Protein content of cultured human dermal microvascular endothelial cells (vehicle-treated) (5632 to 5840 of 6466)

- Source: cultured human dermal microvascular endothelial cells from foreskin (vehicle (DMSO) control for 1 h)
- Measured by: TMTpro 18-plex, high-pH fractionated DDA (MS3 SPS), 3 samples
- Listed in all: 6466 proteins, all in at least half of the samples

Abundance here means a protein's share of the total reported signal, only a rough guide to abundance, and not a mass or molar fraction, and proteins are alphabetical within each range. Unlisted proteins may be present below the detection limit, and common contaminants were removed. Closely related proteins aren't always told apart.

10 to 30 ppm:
APBB1 [O00213]; B3GLCT [Q6Y288]; C1GALT1 [Q9NS00]; CEP250 [Q9BV73]; CHAF1B [Q13112]; EMCN [Q9ULC0]; FBN2 [P35556]; FZD6 [O60353]; GATB [O75879]; IFT81 [Q8WYA0]; ITGA9 [Q13797]; ITPKC [Q96DU7]; JUND [P17535]; MKNK1 [Q9BUB5]; MYH11 [P35749]; NRBF2 [Q96F24]; ORC2 [Q13416]; PARS2 [Q7L3T8].
PNMA1 [Q8ND90]; PTCD1 [O75127]; QRSL1 [Q9H0R6]; RING1 [Q06587]; RIT1 [Q92963]; RREB1 [Q92766]; S100A9 [P06702]; SLC30A5 [Q8TAD4]; SPNS1 [Q9H2V7]; SPTB [P11277]; STAP2 [Q9UGK3]; TBKBP1 [A7MCY6]; THBD [P07204]; THSD1 [Q9NS62]; TIMELESS [Q9UNS1]; UBXN2B [Q14CS0]; USP11 [P51784].

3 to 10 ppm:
ABCD4 [O14678]; ADAM19 [Q9H013]; AGO1 [Q9UL18]; AKTIP [Q9H8T0]; AMDHD2 [Q9Y303]; ANKRD54 [Q6NXT1]; ARID4B [Q4LE39]; ARL14EP [Q8N8R7]; ASB3 [Q9Y575]; ATP13A3 [Q9H7F0]; B3GAT3 [O94766]; BAK1 [Q16611]; BCAR3 [O75815]; BLOC1S5 [Q8TDH9]; BRMS1L [Q5PSV4]; C19orf53 [Q9UNZ5]; C3orf38 [Q5JPI3]; CASC3 [O15234]; CASP2 [P42575]; CCDC9 [Q9Y3X0]; CDC34 [P49427].
CEACAM1 [P13688]; CEP170B [Q9Y4F5]; CERS2 [Q96G23]; CIC [Q96RK0]; CLDN11 [O75508]; CLP1 [Q92989]; CMSS1 [Q9BQ75]; COQ7 [Q99807]; CRACD [Q6ZU35]; CSRP2 [Q16527]; CYLD [Q9NQC7]; DCAF11 [Q8TEB1]; DIPK1B [Q5VUD6]; DPH6 [Q7L8W6]; DSG2 [Q14126]; DTNA [Q9Y4J8]; DVL3 [Q92997]; EMILIN1 [Q9Y6C2]; ENGASE [Q8NFI3]; ETNK2 [Q9NVF9]; FADD [Q13158].
FAHD2B [Q6P2I3]; FAM133B [Q5BKY9]; FBXO38 [Q6PIJ6]; FDX1 [P10109]; FSD1 [Q9BTV5]; GAB1 [Q13480]; GALNT4 [Q8N4A0]; GDAP1 [Q8TB36]; GEMIN2 [O14893]; GINS1 [Q14691]; GMEB1 [Q9Y692]; GNAI1 [P63096]; GPX7 [Q96SL4]; GTPBP6 [O43824]; HIF1AN [Q9NWT6]; HOXD8 [P13378]; HSCB [Q8IWL3]; ICA1 [Q05084]; IDNK [Q5T6J7]; IFIT5 [Q13325]; IFRD2 [Q12894].
INCENP [Q9NQS7]; ING4 [Q9UNL4]; IRF2BPL [Q9H1B7]; ISOC2 [Q96AB3]; KCTD9 [Q7L273]; KIF14 [Q15058]; KIFAP3 [Q92845]; KLHL9 [Q9P2J3]; LGALS9C [Q6DKI2]; LIMD2 [Q9BT23]; LPCAT4 [Q643R3]; LRRC41 [Q15345]; LSM14B [Q9BX40]; MANEA [Q5SRI9]; MAP3K4 [Q9Y6R4]; MAP4K3 [Q8IVH8]; MBIP [Q9NS73]; MBLAC2 [Q68D91]; MED26 [O95402]; MGRN1 [O60291]; MOCS2 [O96007].
MON1B [Q7L1V2]; MRPL16 [Q9NX20]; MRPL30 [Q8TCC3]; MT1E [P04732]; MTNAP1 [Q9BSJ5]; MYL9 [P24844]; NDEL1 [Q9GZM8]; NFKBIB [Q15653]; NIN [Q8N4C6]; NOL12 [Q9UGY1]; NPRL2 [Q8WTW4]; NT5DC3 [Q86UY8]; ORMDL1 [Q9P0S3]; PANK2 [Q9BZ23]; PAPLN [O95428]; PDE4B [Q07343]; PEG10 [Q86TG7]; PEX13 [Q92968]; PHF21A [Q96BD5]; PIK3R2 [O00459]; PKP4 [Q99569].
PNPLA4 [P41247]; POLR2J [P52435]; PPP3CC [P48454]; PRKAB2 [O43741]; PROCR [Q9UNN8]; PSD3 [Q9NYI0]; PUDP [Q08623]; RAB30 [Q15771]; RASA4B [C9J798]; RBM3 [P98179]; RFXANK [O14593]; RIOX1 [Q9H6W3]; RNF113A [O15541]; RNF114 [Q9Y508]; RNF41 [Q9H4P4]; RPF1 [Q9H9Y2]; SAP30 [O75446]; SDE2 [Q6IQ49]; SELENBP1 [Q13228]; SELENOK [Q9Y6D0]; SETX [Q7Z333].
SH3PXD2A [Q5TCZ1]; SIPA1L1 [O43166]; SLC26A2 [P50443]; SLC31A1 [O15431]; SLC35A2 [P78381]; SLC38A7 [Q9NVC3]; SLC49A4 [Q96SL1]; SMPDL3A [Q92484]; SNRPE [P62304]; SNX19 [Q92543]; SP1 [P08047]; SPIRE1 [Q08AE8]; SRR [Q9GZT4]; SSR4 [P51571]; STAT5A [P42229]; TACC3 [Q9Y6A5]; TBC1D8B [Q0IIM8]; TDRKH [Q9Y2W6]; TFPT [P0C1Z6]; THBS3 [P49746]; THSD7A [Q9UPZ6].
TMEM192 [Q8IY95]; TMEM35A [Q53FP2]; TMEM41B [Q5BJD5]; TOE1 [Q96GM8]; TRMT2B [Q96GJ1]; TSPYL2 [Q9H2G4]; TTI2 [Q6NXR4]; TUBA8 [Q9NY65]; UBL7 [Q96S82]; UBN1 [Q9NPG3]; UPRT [Q96BW1]; UQCC3 [Q6UW78]; USP12 [O75317]; UXS1 [Q8NBZ7]; VCAN [P13611]; VLDLR [P98155]; VPS72 [Q15906]; VWA5A [O00534]; WDR82 [Q6UXN9]; XPA [P23025]; YEATS2 [Q9ULM3].
YRDC [Q86U90]; ZBTB38 [Q8NAP3]; ZC3HAV1L [Q96H79]; ZFX [P17010]; ZNF384 [Q8TF68]; ZNF579 [Q8NAF0].